Title: CAR 5:0;O

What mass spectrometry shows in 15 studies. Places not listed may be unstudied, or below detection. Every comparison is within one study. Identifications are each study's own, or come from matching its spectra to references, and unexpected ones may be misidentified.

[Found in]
- blood serum (Homo sapiens)  3 studies
- liver (Mus musculus)  3 studies
- cerebrospinal fluid (Homo sapiens)  2 studies
- cultured cells (Eggerthella lenta)  1 study
- cultured cells (Fusobacterium nucleatum)  1 study
- blood plasma (Homo sapiens)  1 study
- blood (Homo sapiens)  1 study
- urine (Homo sapiens)  1 study
- blood serum (Mus musculus)  1 study
- liver tumor (Mus musculus)  1 study
- bone marrow-derived macrophages (Mus musculus)  1 study
- cerebral cortex (Mus musculus)  1 study
- blood plasma (Rattus norvegicus)  1 study

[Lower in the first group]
- embryos of Caenorhabditis elegans; parental P. vranovensis exposure vs parental E. coli HB101: 2.1× (n=2)